## Staphylococcus aureus Urease subunit alpha (ureC)

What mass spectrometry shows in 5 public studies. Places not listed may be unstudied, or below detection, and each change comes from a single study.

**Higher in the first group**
• ciprofloxacin-resistant vs ciprofloxacin-sensitive strain, both in TSB medium, in ciprofloxacin-resistant Staphylococcus aureus (strain NCTC 8325 background) vs ciprofloxacin-sensitive Staphylococcus aureus (strain NCTC 8325 background): 15x (n=3)
• 6 h vs 3 h of growth, in cells of Staphylococcus aureus USA300 LAC grown in TSB: 1.9x (n=4)
• cefazolin (16 µg/mL) vs untreated, in Staphylococcus aureus USA300 JE2 cultures in BHI broth: 7.3x (n=3)

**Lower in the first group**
• monensin-resistant mutant 1 vs susceptible parent strain, in Staphylococcus aureus USA300 JE2 strains grown in Mueller-Hinton broth: 1.3x (n=2)
• monensin-resistant mutant 2 vs susceptible parent strain, in Staphylococcus aureus USA300 JE2 strains grown in Mueller-Hinton broth: 7.1x (n=2)
• monensin-resistant mutant 3 vs susceptible parent strain, in Staphylococcus aureus USA300 JE2 strains grown in Mueller-Hinton broth: 5.6x (n=2)
• monensin-resistant mutant 4 vs susceptible parent strain, in Staphylococcus aureus USA300 JE2 strains grown in Mueller-Hinton broth: 7.5x (n=2)
• 500 µM 2,2-dipyridyl (6 h) vs untreated, in Staphylococcus aureus USA300 LAC wild-type cells grown in TSB: quantified only in untreated (n=3)